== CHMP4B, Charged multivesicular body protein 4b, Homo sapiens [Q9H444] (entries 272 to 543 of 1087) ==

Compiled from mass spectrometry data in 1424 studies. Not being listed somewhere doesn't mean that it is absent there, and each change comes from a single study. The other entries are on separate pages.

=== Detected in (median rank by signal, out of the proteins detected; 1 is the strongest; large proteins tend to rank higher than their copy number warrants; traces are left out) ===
  K029A cells  rank 1200 of 6600 (1 study)
  HEK293 cells  rank 1100 of 6000 (46 studies, middle half 900 to 1500)
  BT-549 cells  rank 1100 of 5900 (4 studies, 690 to 2100)
  A549-ACE2 cells  rank 1100 of 5700 (3 studies, 1000 to 1700)
  U937 cells  rank 1100 of 5400 (6 studies, 520 to 1500)
  aortic valve  rank 900 of 3800 (1 study)
  BxPC-3 cells  rank 850 of 3300 (3 studies, 820 to 850)
  SCC13 cells  rank 970 of 4400 (1 study)
  hippocampus  rank 940 of 4100 (3 studies, 690 to 1200)
  PANC-1 and stellate cell co-culture  rank 690 of 2200 (1 study)
  aortic endothelial cells  rank 1200 of 6100 (2 studies, 520 to 1800)
  prostate cancer cells  rank 1200 of 7100 (3 studies, 650 to 2000)
  pancreatic cancer cells  rank 1200 of 6300 (3 studies, 960 to 1500)
  HUVEC-CS cells  rank 1100 of 5900 (1 study)
  lymphoma cell lines  rank 1400 of 9100 (1 study)
  ocular surface  rank 600 of 1600 (1 study)
  HaCaT cells (Homo sapiens with Human alphaherpesvirus 1)  rank 1100 of 5800 (1 study)
  pleura  rank 1100 of 5500 (1 study)
  iPSC-derived retinal pigment epithelium  rank 1300 of 7600 (1 study)
  B cells  rank 800 of 2900 (3 studies, 360 to 950)
  rectal cancer  rank 950 of 4000 (1 study)
  RERF-LC-KJ cells  rank 860 of 3300 (1 study)
  CD8+ T cells  rank 690 of 2100 (3 studies, 510 to 1200)
  Capan-2 cells  rank 910 of 3700 (2 studies, 880 to 940)
  iPSC-derived macrophages  rank 1000 of 4500 (4 studies, 520 to 2100)
  GAMG cells  rank 1300 of 7000 (2 studies, 1200 to 1300)
  umbilical vein endothelial cells  rank 970 of 4100 (6 studies, 610 to 1800)
  Huh7 cells (Homo sapiens with MERS coronavirus)  rank 1300 of 6900 (1 study)
  MRC-5 cells  rank 1000 of 4700 (2 studies, 990 to 1100)
  A549-hACE2 cells  rank 1200 of 6700 (1 study)
  red blood cells  rank 360 of 550 (1 study)
  iPSC-derived neuronal cells  rank 1300 of 7600 (1 study)
  MD55A3 cells  rank 1300 of 7700 (1 study)
  pancreatic islets  rank 1000 of 4700 (3 studies, 600 to 1700)
  HFF-1 cells (Homo sapiens with Monkeypox virus)  rank 840 of 3000 (1 study)
  SD-1 cells  rank 1200 of 5700 (1 study)
  naive T cells  rank 1100 of 5400 (1 study)
  CD4+CCR6+ T cells  rank 1100 of 5000 (1 study)
  MOLM-13 cells  rank 1200 of 5800 (3 studies, 790 to 1600)
  HFF-1 cells  rank 1100 of 4700 (4 studies, 530 to 1600)
  WM239A cells  rank 1300 of 7200 (1 study)
  A2780 cells  rank 1300 of 7300 (3 studies, 1200 to 1400)
  CD34+ hematopoietic stem/progenitor cells  rank 1300 of 7000 (1 study)
  Mono-Mac-6 cells  rank 1200 of 6000 (1 study)
  A375R cells  rank 1200 of 5600 (1 study)
  iPSC-derived microglia  rank 1100 of 4800 (4 studies, 670 to 2000)
  A549-hACE2 cells (Homo sapiens with Severe acute respiratory syndrome coronavirus 2)  rank 1300 of 6700 (1 study)
  synovial membrane  rank 1300 of 7000 (1 study)
  HEL92.1.7 cells  rank 1200 of 5800 (1 study)
  epithelium overlying fibroblastic foci  rank 780 of 2500 (1 study)
  melanoma  rank 1300 of 7300 (3 studies, 1300 to 1900)
  DAOY cells  rank 1200 of 5900 (2 studies, 840 to 1600)
  stem cell-derived cardiomyocyte aggregates  rank 980 of 4000 (1 study)
  A549 cells  rank 1200 of 6200 (32 studies, middle half 720 to 1400)
  brainstem organoids  rank 860 of 3000 (1 study)
  trophectoderm-like cells  rank 1500 of 8600 (1 study)
  bronchoalveolar lavage fluid (Homo sapiens with Severe acute respiratory syndrome coronavirus 2)  rank 420 of 720 (1 study)
  granulosa cells  rank 990 of 4000 (4 studies, 720 to 1300)
  PLB-985 cells  rank 1200 of 5900 (1 study)
  pancreatic stellate cells  rank 810 of 2600 (2 studies, 500 to 1100)
  SK-N-SH cells (Homo sapiens with Severe acute respiratory syndrome coronavirus 2)  rank 1100 of 4600 (1 study)
  cancer cell lines  rank 1300 of 7300 (1 study)
  SKM-1 cells  rank 1200 of 6000 (1 study)
  NCI-H23 cells  rank 1200 of 6100 (2 studies, 1100 to 1400)
  NCI-H1650 cells  rank 920 of 3300 (1 study)
  SIG-M5 cells  rank 1200 of 5800 (1 study)
  differentiated neural progenitor cells  rank 1200 of 5900 (1 study)
  colorectal tumor  rank 1000 of 4000 (5 studies, 830 to 1400)
  MIA PaCa-2 cells  rank 1200 of 5200 (11 studies, middle half 1100 to 2200)
  cerebral organoids  rank 1200 of 5700 (8 studies, middle half 730 to 1300)
  tumor  rank 1300 of 6200 (1 study)
  hTERT RPE-1 cells  rank 1400 of 7100 (3 studies, 650 to 2000)
  NUGC cells  rank 760 of 2200 (1 study)
  platelets  rank 920 of 3300 (4 studies, 530 to 1300)
  honeycomb cyst airway  rank 960 of 3500 (1 study)
  hippocampal graft (Homo sapiens with Mus musculus)  rank 1400 of 7600 (1 study)
  QH cells  rank 960 of 3500 (1 study)
  stem cell-derived cerebral organoids  rank 1200 of 5600 (1 study)
  cortical organoids  rank 1100 of 4800 (5 studies, 550 to 2300)
  HEK293T cells  rank 1200 of 5400 (42 studies, middle half 880 to 1700)
  memory T cells  rank 1200 of 5500 (1 study)
  blood neutrophils  rank 960 of 3500 (10 studies, middle half 760 to 1400)
  sputum  rank 760 of 2200 (2 studies, 710 to 820)
  soleus muscle  rank 1100 of 4700 (2 studies, 880 to 1300)
  MCF-7 cells  rank 1100 of 4600 (31 studies, middle half 920 to 1600)
  ES-2 cells  rank 1100 of 4800 (1 study)
  KGN cells  rank 1000 of 4100 (3 studies, 990 to 1100)
  H1688 cells  rank 770 of 2200 (1 study)
  cervical squamous cell carcinoma cells  rank 1300 of 6300 (1 study)
  exocrine pancreas  rank 1300 of 5800 (2 studies, 850 to 1700)
  mesenchymal stem cells  rank 1200 of 4800 (4 studies, 810 to 1500)
  bone marrow mesenchymal stromal cells  rank 1200 of 4800 (2 studies, 880 to 1400)
  786-O cells  rank 770 of 2200 (1 study)
  T-REx-293 cells  rank 1400 of 7100 (2 studies, 830 to 2000)
  iPSC-derived endothelial cells  rank 1400 of 6700 (1 study)
  A1847 cells  rank 1100 of 4400 (1 study)
  nasal secretions  rank 620 of 1400 (1 study)
  ME-1 cells  rank 1300 of 5800 (1 study)
  NIH:OVCAR-3 cells  rank 1200 of 4900 (1 study)
  induced pluripotent stem cells  rank 1400 of 7000 (20 studies, middle half 1100 to 1800)
  SK-N-BE(2) cells  rank 1400 of 6600 (2 studies, 920 to 1800)
  A375 cells  rank 1300 of 6000 (13 studies, middle half 1100 to 1500)
  iPSC-derived cardiomyocytes  rank 1300 of 6000 (7 studies, 360 to 2100)
  infrarenal aorta  rank 810 of 2300 (1 study)
  KG-1 cells  rank 1300 of 6000 (1 study)
  testicular peritubular cells  rank 570 of 1200 (1 study)
  pluripotent stem cell-derived neurons  rank 1100 of 4100 (1 study)
  RS4;11 cells  rank 1300 of 5800 (1 study)
  jejunal enteroids  rank 1400 of 6700 (1 study)
  NALM-6 cells  rank 1500 of 8100 (1 study)
  astrocytes (Homo sapiens with Human immunodeficiency virus 1 with Severe acute respiratory syndrome coronavirus 2)  rank 1300 of 5600 (1 study)
  NB1 cells  rank 1500 of 8300 (2 studies, 860 to 2200)
  Huh7 cells (Homo sapiens with SARS coronavirus)  rank 1400 of 6500 (1 study)
  SET-2 cells  rank 1300 of 5900 (1 study)
  SNU-387 cells  rank 1400 of 6300 (2 studies, 690 to 2000)
  MM6 cells  rank 1300 of 5900 (1 study)
  blood outgrowth endothelial cells  rank 1600 of 8300 (1 study)
  placental villi  rank 970 of 3200 (1 study)
  Panc-1 cells  rank 1300 of 5900 (7 studies, 700 to 1600)
  pancreatic tumor  rank 1500 of 7600 (3 studies, 790 to 1600)
  coronary artery smooth muscle cells  rank 1000 of 3600 (2 studies, 980 to 1100)
  SiHa cells (Homo sapiens with Human papillomavirus type 16)  rank 1100 of 3900 (1 study)
  NCI-H2030 cells  rank 1300 of 5600 (2 studies, 700 to 1900)
  colon mucosa  rank 1000 of 3700 (4 studies, 850 to 1300)
  HAP1 cells  rank 1400 of 7000 (12 studies, middle half 1200 to 1700)
  glioblastoma cells  rank 1400 of 6400 (5 studies, 520 to 2100)
  ML-2 cells  rank 1300 of 5800 (1 study)
  giant cell tumor of bone cells  rank 1400 of 7000 (1 study)
  MKN45 cells  rank 850 of 2400 (1 study)
  A549 cells (Homo sapiens with Influenza A virus)  rank 1500 of 7100 (4 studies, 820 to 1900)
  bronchial epithelial cells  rank 1100 of 3700 (3 studies, 500 to 1600)
  neural stem cells  rank 1600 of 8400 (2 studies, 1100 to 2100)
  small airway  rank 890 of 2600 (1 study)
  THP-1 cells  rank 1200 of 4800 (17 studies, middle half 900 to 1500)
  NT2-D1 cells  rank 1200 of 4800 (1 study)
  ChiPS4 cells  rank 1100 of 3900 (1 study)
  brain microvascular endothelial cells  rank 1200 of 4900 (5 studies, 710 to 1500)
  RKO cells  rank 1300 of 5200 (9 studies, middle half 1000 to 1600)
  451Lu cells  rank 1100 of 4000 (1 study)
  ERα-CALUX cells  rank 1200 of 4700 (1 study)
  CD8+ CAR-T cells  rank 1400 of 6400 (1 study)
  PNT1A cells  rank 1300 of 5300 (1 study)
  limbal epithelial stem cells  rank 1100 of 4100 (1 study)
  HEK293T cells (Homo sapiens with Severe acute respiratory syndrome coronavirus 2)  rank 1300 of 5200 (1 study)
  EOL-1 cells  rank 1300 of 5900 (1 study)
  jejunal enterocytes  rank 1400 of 6200 (1 study)
  distal colon  rank 700 of 1600 (1 study)
  KG-1a cells  rank 1400 of 6000 (1 study)
  melanoma tumor  rank 920 of 2700 (1 study)
  PeTa cells  rank 1100 of 3700 (1 study)
  myoblasts (Homo sapiens with Zika virus)  rank 1000 of 3300 (1 study)
  NCI-H1568 cells  rank 1500 of 7200 (1 study)
  blood platelets  rank 1000 of 3200 (3 studies, 940 to 2300)
  gingiva  rank 680 of 1400 (1 study)
  trophoblast stem cells  rank 1300 of 5200 (2 studies, 1100 to 1500)
  143B cells  rank 1200 of 4500 (1 study)
  patient-derived glioblastoma cells  rank 1100 of 4100 (1 study)
  22Rv1 cells  rank 1300 of 5100 (9 studies, middle half 1200 to 1700)
  ARPE-19 cells  rank 1500 of 6600 (2 studies, 1400 to 1500)
  T47D cells  rank 1200 of 4800 (7 studies, 430 to 1600)
  astrocytes  rank 1100 of 4000 (3 studies, 910 to 1600)
  oral squamous cell carcinoma  rank 1200 of 4600 (1 study)
  RPE1 cells  rank 1100 of 3800 (4 studies, 360 to 1800)
  SiHa cells  rank 680 of 1400 (1 study)
  DLD-1 cells  rank 1200 of 4200 (8 studies, middle half 880 to 1400)
  OMM2.5 cells  rank 1000 of 3400 (1 study)
  mobilized peripheral blood CD34+ cells  rank 1600 of 8300 (1 study)
  HCT-15 cells  rank 1400 of 5900 (2 studies, 1000 to 1800)
  small intestine epithelium  rank 540 of 890 (1 study)
  terminal ileum  rank 710 of 1500 (1 study)
  umbilical cord blood  rank 850 of 2200 (1 study)
  proximal colon  rank 720 of 1600 (1 study)
  adrenal gland  rank 1400 of 6300 (3 studies, 1300 to 2100)
  proximal tubular epithelial cells  rank 1500 of 6400 (1 study)
  iPSC-derived astrocytes  rank 1500 of 6800 (4 studies, 1100 to 1800)
  carotid atherosclerotic plaque  rank 740 of 1600 (1 study)
  lung endothelial cells  rank 1700 of 8500 (1 study)
  kidney  rank 1000 of 3000 (5 studies, 820 to 1600)
  HepG2 cells  rank 1400 of 6000 (20 studies, middle half 1000 to 2200)
  craniopharyngioma  rank 1100 of 3600 (1 study)
  Huh7 cells (Homo sapiens with Poliovirus)  rank 780 of 1800 (1 study)
  SNU-C5 cells (Homo sapiens with Escherichia coli)  rank 1800 of 9100 (1 study)
  tear fluid and conjunctival cells  rank 610 of 1100 (1 study)
  SNU-C5 cells  rank 1600 of 8000 (1 study)
  HFFF-TERT fibroblasts (Homo sapiens with Human betaherpesvirus 5)  rank 1500 of 7000 (2 studies, 1200 to 1900)
  gingival fibroblasts (Homo sapiens with Human alphaherpesvirus 1)  rank 1300 of 5200 (1 study)
  cerebral cortex  rank 1400 of 5500 (5 studies, 820 to 3100)
  bone marrow leukemic blasts  rank 860 of 2200 (1 study)
  skin fibroblasts  rank 1200 of 4100 (9 studies, middle half 1200 to 1300)
  SK-MEL-239 cells  rank 1300 of 4700 (1 study)
  jejunal mucosa  rank 1500 of 6400 (1 study)
  ECRF24 cells  rank 1100 of 3300 (1 study)
  tonsil  rank 1300 of 5000 (1 study)
  PL45 cells  rank 940 of 2500 (1 study)
  iPSC-derived cortical neurons  rank 1400 of 5500 (2 studies, 800 to 2000)
  brainstem  rank 1200 of 4000 (1 study)
  saliva  rank 650 of 1200 (1 study)
  Caki-2 cells  rank 1100 of 3300 (1 study)
  aortic smooth muscle cells  rank 1400 of 5300 (1 study)
  HL-60 cells  rank 1400 of 5500 (4 studies, 500 to 2300)
  induced neurons  rank 1500 of 5900 (5 studies, 300 to 2100)
  sperm  rank 1300 of 4500 (6 studies, 930 to 2100)
  bronchoalveolar lavage fluid  rank 850 of 2000 (3 studies, 320 to 920)
  ventricular zone  rank 970 of 2600 (1 study)
  H460 cells  rank 1300 of 4800 (2 studies, 1100 to 1600)
  urinary bladder  rank 1300 of 4600 (1 study)
  right atrium  rank 1400 of 5200 (2 studies, 1300 to 1500)
  fibroblasts (Homo sapiens with human cytomegalovirus)  rank 1600 of 6600 (1 study)
  high-grade glioma  rank 1100 of 3500 (2 studies, 1000 to 1300)
  HFF-1 cells (Homo sapiens with Human betaherpesvirus 5)  rank 1400 of 5100 (1 study)
  coronary artery endothelial cells  rank 1200 of 3900 (4 studies, 820 to 1900)
  amnion  rank 890 of 2100 (1 study)
  iPSC-derived cardiomyocyte differentiation culture  rank 1300 of 4400 (1 study)
  GP2d cells  rank 1500 of 6200 (1 study)
  placental villi (Homo sapiens with Zika virus)  rank 1100 of 3200 (1 study)
  A549 cells (Homo sapiens with Simian adenovirus Y25 with Severe acute respiratory syndrome coronavirus 2)  rank 1600 of 6400 (1 study)
  kidney endothelial cells  rank 1800 of 8500 (1 study)
  GSC456 glioblastoma stem cells  rank 1600 of 7000 (1 study)
  C1R cells  rank 920 of 2200 (1 study)
  HPNE cells  rank 1400 of 4900 (1 study)
  DU145 cells  rank 1500 of 6200 (2 studies, 1000 to 2000)
  lung  rank 1300 of 4700 (7 studies, 830 to 2500)
  neutrophils  rank 1000 of 2900 (5 studies, 250 to 1300)
  embryonic stem cells  rank 1600 of 7100 (6 studies, 830 to 3000)
  SW480 and SW620 cells  rank 1200 of 3700 (1 study)
  cardiac endothelial cells  rank 1800 of 8400 (1 study)
  HT-1080 cells  rank 1600 of 6600 (4 studies, 1100 to 3200)
  brain endothelial cells  rank 1800 of 8500 (1 study)
  HK-2 cells  rank 1300 of 4600 (2 studies, 420 to 2200)
  maternal-fetal contact region  rank 680 of 1200 (1 study)
  MEG-01 cells  rank 1700 of 7300 (2 studies, 1600 to 1700)
  SW48 cells  rank 1100 of 3400 (1 study)
  cardiac organoids  rank 1400 of 5200 (2 studies, 1300 to 1600)
  MDA-MB-231-LM2 cells  rank 1500 of 5600 (1 study)
  QBI-293 cells  rank 1600 of 7000 (1 study)
  liver spheroids  rank 1500 of 5900 (1 study)
  cortical neurons  rank 920 of 2200 (1 study)
  MCF10A cells  rank 1300 of 4500 (10 studies, middle half 1100 to 1600)
  esophageal epithelium  rank 990 of 2500 (1 study)
  pluripotent stem cells  rank 1500 of 5600 (1 study)
  prostate tumor xenograft  rank 770 of 1500 (1 study)
  lung adenocarcinoma cells  rank 1700 of 7100 (2 studies, 910 to 2400)
  OCI-AML5 cells  rank 1500 of 5900 (1 study)
  THP-1 cells (Homo sapiens with Mycobacterium marinum)  rank 1100 of 3100 (1 study)
  CD3+ T cells  rank 1100 of 3100 (1 study)
  HBEC3-KT cells  rank 1400 of 4600 (1 study)
  BT40 cells  rank 1400 of 4600 (1 study)
  BJ-5ta cells  rank 1600 of 6400 (1 study)
  H226 cells  rank 1100 of 3100 (1 study)
  fibroblastic foci  rank 1000 of 2700 (1 study)
  glioblastoma tumor  rank 1100 of 3100 (1 study)
  Burkitt lymphoma tumor  rank 1400 of 4900 (1 study)
  ALL-SIL cells  rank 1200 of 3300 (1 study)
  OVCAR-8 cells  rank 1600 of 6000 (1 study)
  induced hepatocytes  rank 1500 of 5900 (1 study)
  liver endothelial cells  rank 1900 of 8400 (1 study)
  myoblasts  rank 1000 of 2700 (2 studies, 1000 to 1100)
  middle temporal gyrus  rank 1200 of 3200 (1 study)
  primary hepatocytes  rank 1500 of 5400 (2 studies, 1400 to 1600)
  AGS cells  rank 1500 of 5300 (3 studies, 410 to 1600)
  Tig120 fibroblasts  rank 1200 of 3500 (1 study)
  cardiac fibroblasts  rank 1300 of 3900 (1 study)
  pelvis  rank 1500 of 5400 (1 study)
  293T cells (Homo sapiens with Severe acute respiratory syndrome coronavirus 2)  rank 1800 of 7600 (1 study)
  monocytes (Homo sapiens with Zika virus)  rank 1100 of 2800 (1 study)
  iPS cells  rank 1200 of 3400 (5 studies, 280 to 1400)
  ileum  rank 1200 of 3500 (1 study)
  cultured breast cell line  rank 1700 of 6900 (1 study)
  Ewing sarcoma cells  rank 1800 of 7300 (1 study)
  pancreatic tumor epithelium  rank 1200 of 3200 (1 study)
  ovarian clear cell carcinoma cells  rank 1600 of 6100 (1 study)
  hepatic stellate cells  rank 1700 of 6400 (1 study)